== Rattus norvegicus Helz (Helicase with zinc finger) ==

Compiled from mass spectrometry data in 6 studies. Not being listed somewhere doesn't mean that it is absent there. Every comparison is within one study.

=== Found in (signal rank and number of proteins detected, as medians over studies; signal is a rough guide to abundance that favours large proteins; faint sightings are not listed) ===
* INS-1E cells	no. 540 of 10000 (1 study)
* PC12 cells	no. 2300 of 3900 (1 study)
* primitive heart tube	no. 3300 of 7100 (1 study)
* heart primordium	no. 3500 of 7200 (1 study)
* frontal cortex	no. 4500 of 6700 (1 study)
* neurointermediate lobe of pituitary	no. 4900 of 7800 (1 study)

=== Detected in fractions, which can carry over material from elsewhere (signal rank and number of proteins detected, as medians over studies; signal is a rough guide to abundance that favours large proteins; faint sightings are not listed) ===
* INS-1E cells, nucleus	no. 430 of 9300 (1 study)
* INS-1E cells, membranes	no. 440 of 9300 (1 study)
* INS-1E cells, cytoplasm	no. 1000 of 6800 (1 study)

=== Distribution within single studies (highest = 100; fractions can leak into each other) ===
* fractions of INS-1E cells: nucleus 100, membranes 55, whole 44, cytoplasm 29

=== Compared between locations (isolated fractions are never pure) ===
* Rattus norvegicus INS-1E cells; cytoplasm vs total lysate: 1.9× lower (n=3)
* Rattus norvegicus INS-1E cells; nucleus vs total lysate: 2.1× higher (n=3)

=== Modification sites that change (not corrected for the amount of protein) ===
* S1760 phosphorylation (D4ADZ6): differentiated rat L6 myotubes; hyperosmotic stress vs untreated: 2.1× higher (n=3)